## Protein FAM78A (FAM78A) in Homo sapiens

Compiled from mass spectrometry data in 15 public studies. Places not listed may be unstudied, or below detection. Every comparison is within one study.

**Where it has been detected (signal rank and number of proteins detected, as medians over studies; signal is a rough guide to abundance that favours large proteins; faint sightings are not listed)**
- heart	rank 1100 of 2000 (1 study)
- sperm	rank 1900 of 4500 (4 studies, 1300 to 2600)
- CD4+ T cells	rank 4100 of 7700 (1 study)
- peripheral blood mononuclear cells	rank 4100 of 6300 (1 study)
- iPSC-derived microglia	rank 4200 of 6500 (1 study)
- mesenchymal stem cells	rank 5100 of 7500 (1 study)

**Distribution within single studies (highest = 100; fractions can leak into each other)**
- hepatocytes 100, Kupffer cells 1
- TALL-104 cells 100, Kasumi-10 cells 52, MOLT-16 cells 44, HAL-01 cells 44, down to MOLT-14 cells 5

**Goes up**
- human iPSC-derived cardiomyocytes; day 60 vs day 5 of maturation, wild type: quantified only in WT day 60 flat (n=3)
- human iPSC-derived cardiomyocytes; day 60 vs day 5 of maturation, cTnC D65A mutant: quantified only in D65A day 60 flat (n=3)

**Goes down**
- human K562 leukemia cells; CDS2 knockout vs control sgRNA: 1.8-fold (n=4)
- human OCI-Ly18 diffuse large B cell lymphoma cells; EZH2 inhibitor vs DMSO: 1.5-fold (n=4)

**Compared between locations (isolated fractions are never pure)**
- Homo sapiens CD4+ T cells; membrane/organelle fraction vs cytosol, resting cells: 2.5-fold higher (n=3)